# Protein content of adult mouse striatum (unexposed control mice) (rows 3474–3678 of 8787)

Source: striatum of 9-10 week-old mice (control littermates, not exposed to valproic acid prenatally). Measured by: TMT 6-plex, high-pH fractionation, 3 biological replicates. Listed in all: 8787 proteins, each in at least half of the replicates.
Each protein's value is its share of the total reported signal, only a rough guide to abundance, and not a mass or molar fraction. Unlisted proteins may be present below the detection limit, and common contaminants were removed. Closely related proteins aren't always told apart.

  Gnpat (Dihydroxyacetone phosphate acyltransferase); 67 ppm
  Tmed2 (Transmembrane emp24 domain-containing protein 2); 67 ppm
  Fam169a (Soluble lamin-associated protein of 75 kDa); 67 ppm
  Kcnc3 (Voltage-gated potassium channel KCNC3); 67 ppm
  Fdxr (NADPH:adrenodoxin oxidoreductase, mitochondrial); 66 ppm
  Mib2 (E3 ubiquitin-protein ligase MIB2); 66 ppm
  Timp2 (Metalloproteinase inhibitor 2); 66 ppm
  Prpf3 (U4/U6 small nuclear ribonucleoprotein Prp3); 66 ppm
  Gatb (Glutamyl-tRNA(Gln) amidotransferase subunit B, mitochondrial); 66 ppm
  Cux1 (Homeobox protein cut-like 1); 66 ppm
  Ncstn (Nicastrin); 66 ppm
  Ttyh3 (Protein tweety homolog 3); 66 ppm
  Acp2 (Lysosomal acid phosphatase); 66 ppm
  Ddx3y (ATP-dependent RNA helicase DDX3Y); 66 ppm
  Slc30a3 (Probable proton-coupled zinc antiporter SLC30A3); 66 ppm
  Cdh8 (Cadherin-8); 66 ppm
  Abca7 (ATP-binding cassette sub-family A member 7); 66 ppm
  Rab27b (Ras-related protein Rab-27B); 66 ppm
  Rpl31 (Large ribosomal subunit protein eL31); 66 ppm
  Tmem63c (Osmosensitive cation channel TMEM63C); 66 ppm
  Rbck1 (RanBP-type and C3HC4-type zinc finger-containing protein 1); 66 ppm
  Garnl3 (GTPase-activating Rap/Ran-GAP domain-like protein 3); 66 ppm
  Nt5c2 (Cytosolic purine 5'-nucleotidase); 66 ppm
  Slc6a9 (Sodium- and chloride-dependent glycine transporter 1); 66 ppm
  Itch (E3 ubiquitin-protein ligase Itchy); 66 ppm
  Srrm1 (Serine/arginine repetitive matrix protein 1); 66 ppm
  Dnmt1 (DNA (cytosine-5)-methyltransferase 1); 66 ppm
  Sh3pxd2b (SH3 and PX domain-containing protein 2B); 66 ppm
  Ntrk3 (NT-3 growth factor receptor); 66 ppm
  Hbb-b1 (Hemoglobin subunit beta-1); 66 ppm
  Hdac4 (Histone deacetylase 4); 66 ppm
  Sbno1 (Protein strawberry notch homolog 1); 66 ppm
  Fyco1 (FYVE and coiled-coil domain-containing protein 1); 65 ppm
  Entpd3 (Ectonucleoside triphosphate diphosphohydrolase 3); 65 ppm
  Csad (Cysteine sulfinic acid decarboxylase); 65 ppm
  Sgsm2 (Small G protein signaling modulator 2); 65 ppm
  Nptx2 (Neuronal pentraxin-2); 65 ppm
  Srpk1 (SRSF protein kinase 1); 65 ppm
  Necab1 (N-terminal EF-hand calcium-binding protein 1); 65 ppm
  Slc7a8 (Large neutral amino acids transporter small subunit 2); 65 ppm
  Myo1c (Unconventional myosin-Ic); 65 ppm
  Arl8a (ADP-ribosylation factor-like protein 8A); 65 ppm
  H1-1 (Histone H1.1); 65 ppm
  Ctdp1 (RNA polymerase II subunit A C-terminal domain phosphatase); 65 ppm
  Acan (Aggrecan core protein); 65 ppm
  Kiaa1671 (Uncharacterized protein KIAA1671); 65 ppm
  Agfg2 (Arf-GAP domain and FG repeat-containing protein 2); 65 ppm
  Use1 (Vesicle transport protein USE1); 65 ppm
  Rab30 (Ras-related protein Rab-30); 65 ppm
  Lims1 (LIM and senescent cell antigen-like-containing domain protein 1); 65 ppm
  Dennd1a (DENN domain-containing protein 1A); 65 ppm
  Msrb2 (Methionine-R-sulfoxide reductase B2, mitochondrial); 65 ppm
  Serac1 (Protein SERAC1); 65 ppm
  Lamp5 (Lysosome-associated membrane glycoprotein 5); 65 ppm
  Abcf3 (ATP-binding cassette sub-family F member 3); 65 ppm
  Hspa13 (Heat shock 70 kDa protein 13); 65 ppm
  Cmpk2 (UMP-CMP kinase 2, mitochondrial); 65 ppm
  Psd2 (PH and SEC7 domain-containing protein 2); 65 ppm
  Rasd2 (GTP-binding protein Rhes); 65 ppm
  Rps26 (Small ribosomal subunit protein eS26); 65 ppm
  Nup54 (Nuclear pore complex protein Nup54); 65 ppm
  Mtfr1l (Mitochondrial fission regulator 1-like); 65 ppm
  Snx3 (Sorting nexin-3); 65 ppm
  Hccs (Holocytochrome c-type synthase); 65 ppm
  Pten (Phosphatidylinositol 3,4,5-trisphosphate 3-phosphatase and dual-specificity protein phosphatase PTEN); 64 ppm
  Faf2 (FAS-associated factor 2); 64 ppm
  Atcay (Caytaxin); 64 ppm
  Tbc1d13 (TBC1 domain family member 13); 64 ppm
  Ppih (Peptidyl-prolyl cis-trans isomerase H); 64 ppm
  Amacr (Alpha-methylacyl-CoA racemase); 64 ppm
  Lbr (Delta(14)-sterol reductase LBR); 64 ppm
  Gnb4 (Guanine nucleotide-binding protein subunit beta-4); 64 ppm
  Fbxo6 (F-box only protein 6); 64 ppm
  Dzip3 (E3 ubiquitin-protein ligase DZIP3); 64 ppm
  Stt3b (Dolichyl-diphosphooligosaccharide--protein glycosyltransferase subunit STT3B); 64 ppm
  Cygb (Cytoglobin); 64 ppm
  Decr1 (2,4-dienoyl-CoA reductase [(3E)-enoyl-CoA-producing], mitochondrial); 64 ppm
  Lss (Lanosterol synthase); 64 ppm
  Armh3 (Armadillo-like helical domain-containing protein 3); 64 ppm
  Arl3 (ADP-ribosylation factor-like protein 3); 64 ppm
  Mettl26 (Methyltransferase-like 26); 64 ppm
  Necap2 (Adaptin ear-binding coat-associated protein 2); 64 ppm
  Ap3s1 (AP-3 complex subunit sigma-1); 64 ppm
  Rab9b (Ras-related protein Rab-9B); 64 ppm
  Il1rap (Interleukin-1 receptor accessory protein); 64 ppm
  Pcif1 (mRNA (2'-O-methyladenosine-N(6)-)-methyltransferase); 64 ppm
  D17h6s53e (Uncharacterized protein C6orf47 homolog); 64 ppm
  Vps9d1 (VPS9 domain-containing protein 1); 64 ppm
  Emd (Emerin); 64 ppm
  Ublcp1 (Ubiquitin-like domain-containing CTD phosphatase 1); 64 ppm
  Hapln3 (Hyaluronan and proteoglycan link protein 3); 64 ppm
  Abraxas2 (BRISC complex subunit Abraxas 2); 64 ppm
  Padi2 (Protein-arginine deiminase type-2); 64 ppm
  Hecw1 (E3 ubiquitin-protein ligase HECW1); 64 ppm
  Ptbp1 (Polypyrimidine tract-binding protein 1); 64 ppm
  Cog4 (Conserved oligomeric Golgi complex subunit 4); 64 ppm
  Os9 (Protein OS-9); 64 ppm
  Maea (E3 ubiquitin-protein transferase MAEA); 63 ppm
  Pacsin3 (Protein kinase C and casein kinase II substrate protein 3); 63 ppm
  Ift81 (Intraflagellar transport protein 81 homolog); 63 ppm
  Sh3bgrl (Adapter Sh3bgrl); 63 ppm
  Metap1 (Methionine aminopeptidase 1); 63 ppm
  Rnf112 (RING finger protein 112); 63 ppm
  Pcdh19 (Protocadherin-19); 63 ppm
  Fam162a (Protein FAM162A); 63 ppm
  Mto1 (5-taurinomethyluridine-[tRNA] synthase subunit MTO1, mitochondrial); 63 ppm
  Rabgap1l (Rab GTPase-activating protein 1-like); 63 ppm
  Gspt2 (Eukaryotic peptide chain release factor GTP-binding subunit ERF3B); 63 ppm
  Pja1 (E3 ubiquitin-protein ligase Praja-1); 63 ppm
  Gria4 (Glutamate receptor 4); 63 ppm
  QNG1 (Queuosine 5'-phosphate N-glycosylase/hydrolase); 63 ppm
  Gna12 (Guanine nucleotide-binding protein subunit alpha-12); 63 ppm
  Chga (Chromogranin-A); 63 ppm
  Acvr1 (Activin receptor type-1); 63 ppm
  Exosc10 (Exosome complex component 10); 63 ppm
  Pfdn5 (Prefoldin subunit 5); 63 ppm
  Penk (Proenkephalin-A); 63 ppm
  Ireb2 (Iron-responsive element-binding protein 2); 63 ppm
  Ccdc90b (Coiled-coil domain-containing protein 90B, mitochondrial); 63 ppm
  Phactr3 (Phosphatase and actin regulator 3); 63 ppm
  Fahd1 (Oxaloacetate tautomerase FAHD1, mitochondrial); 63 ppm
  Ears2 (Nondiscriminating glutamyl-tRNA synthetase EARS2, mitochondrial); 63 ppm
  Naa10 (N-alpha-acetyltransferase 10); 63 ppm
  Plin4 (Perilipin-4); 63 ppm
  Safb2 (Scaffold attachment factor B2); 63 ppm
  Czib (CXXC motif containing zinc binding protein); 63 ppm
  Larp4b (La-related protein 4B); 63 ppm
  Tmeff1 (Tomoregulin-1); 63 ppm
  Fmo1 (Flavin-containing monooxygenase 1); 63 ppm
  Ube3b (Ubiquitin-protein ligase E3B); 63 ppm
  Maco1 (Macoilin); 63 ppm
  Ttc39b (Tetratricopeptide repeat protein 39B); 63 ppm
  Uqcc2 (Ubiquinol-cytochrome c reductase complex assembly factor 2); 63 ppm
  Rap2a (Ras-related protein Rap-2a); 62 ppm
  Gramd1a (Protein Aster-A); 62 ppm
  Igsf9b (Protein turtle homolog B); 62 ppm
  Ddt (D-dopachrome decarboxylase); 62 ppm
  Ube2z (Ubiquitin-conjugating enzyme E2 Z); 62 ppm
  Golga7 (Golgin subfamily A member 7); 62 ppm
  C9orf72 (Guanine nucleotide exchange factor C9orf72 homolog); 62 ppm
  Pfdn1 (Prefoldin subunit 1); 62 ppm
  Trmu (Mitochondrial tRNA-specific 2-thiouridylase 1); 62 ppm
  Gtpbp4 (GTP-binding protein 4); 62 ppm
  Dym (Dymeclin); 62 ppm
  Uckl1 (Uridine-cytidine kinase-like 1); 62 ppm
  Ccser2 (Serine-rich coiled-coil domain-containing protein 2); 62 ppm
  Rimoc1 (RAB7A-interacting MON1-CCZ1 complex subunit 1); 62 ppm
  Xpnpep3 (Xaa-Pro aminopeptidase 3); 62 ppm
  Kcnt1 (Potassium channel subfamily T member 1); 62 ppm
  Nup85 (Nuclear pore complex protein Nup85); 62 ppm
  Mcam (Cell surface glycoprotein MUC18); 62 ppm
  Zpr1 (Zinc finger protein ZPR1); 62 ppm
  Sorcs3 (VPS10 domain-containing receptor SorCS3); 62 ppm
  Odr4 (Protein odr-4 homolog); 62 ppm
  Rmc1 (Regulator of MON1-CCZ1 complex); 62 ppm
  Etnk1 (Ethanolamine kinase 1); 62 ppm
  Gabra3 (Gamma-aminobutyric acid receptor subunit alpha-3); 62 ppm
  Myl6b (Myosin light chain 6B); 62 ppm
  Tbcc (Tubulin-specific chaperone C); 62 ppm
  Txlna (Alpha-taxilin); 62 ppm
  Rps14 (Small ribosomal subunit protein uS11); 62 ppm
  Mfap1b (Microfibrillar-associated protein 1B); 62 ppm
  Nkrf (NF-kappa-B-repressing factor); 62 ppm
  Anapc2 (Anaphase-promoting complex subunit 2); 62 ppm
  Itgam (Integrin alpha-M); 62 ppm
  Zc3h18 (Zinc finger CCCH domain-containing protein 18); 62 ppm
  Naa35 (N-alpha-acetyltransferase 35, NatC auxiliary subunit); 62 ppm
  Mief1 (Mitochondrial dynamics protein MID51); 62 ppm
  Fam110b (Protein FAM110B); 62 ppm
  Poglut1 (Protein O-glucosyltransferase 1); 62 ppm
  Ubxn2b (UBX domain-containing protein 2B); 62 ppm
  Dennd4b (DENN domain-containing protein 4B); 62 ppm
  Coq5 (2-methoxy-6-polyprenyl-1,4-benzoquinol methylase, mitochondrial); 62 ppm
  Cisd2 (CDGSH iron-sulfur domain-containing protein 2); 62 ppm
  Rbm12 (RNA-binding protein 12); 62 ppm
  Arhgef6 (Rho guanine nucleotide exchange factor 6); 62 ppm
  Coq7 (NADPH-dependent 3-demethoxyubiquinone 3-hydroxylase, mitochondrial); 62 ppm
  Rbm15b (Putative RNA-binding protein 15B); 62 ppm
  Capn7 (Calpain-7); 62 ppm
  Bbs9 (Protein PTHB1); 61 ppm
  Emc10 (ER membrane protein complex subunit 10); 61 ppm
  Rgs10 (Regulator of G-protein signaling 10); 61 ppm
  Atxn1 (Ataxin-1); 61 ppm
  Eif2b2 (Translation initiation factor eIF2B subunit beta); 61 ppm
  Gfer (FAD-linked sulfhydryl oxidase ALR); 61 ppm
  Cd9 (CD9 antigen); 61 ppm
  Bag2 (BAG family molecular chaperone regulator 2); 61 ppm
  Nlgn4l (Neuroligin 4-like); 61 ppm
  Bckdk (Branched-chain alpha-ketoacid dehydrogenase kinase); 61 ppm
  Carhsp1 (Calcium-regulated heat stable protein 1); 61 ppm
  Lpgat1 (Acyl-CoA:lysophosphatidylglycerol acyltransferase 1); 61 ppm
  Myrip (Rab effector MyRIP); 61 ppm
  Znf318 (Zinc finger protein 318); 61 ppm
  Atp6ap1 (V-type proton ATPase subunit S1); 61 ppm
  Iba57 (Iron-sulfur cluster assembly factor IBA57, mitochondrial); 61 ppm
  Itm2b (Integral membrane protein 2B); 61 ppm
  Ppp1r3f (Protein phosphatase 1 regulatory subunit 3F); 61 ppm
  Ikbkb (Inhibitor of nuclear factor kappa-B kinase subunit beta); 61 ppm
  Nudt5 (ADP-sugar pyrophosphatase); 61 ppm
  Gmppa (Mannose-1-phosphate guanylyltransferase regulatory subunit alpha); 61 ppm
  Nucb2 (Nucleobindin-2); 61 ppm
  Gcc1 (GRIP and coiled-coil domain-containing protein 1); 61 ppm
  Ppig (Peptidyl-prolyl cis-trans isomerase G); 61 ppm
  Snx7 (Sorting nexin-7); 61 ppm
  Ppp1r8 (Nuclear inhibitor of protein phosphatase 1); 61 ppm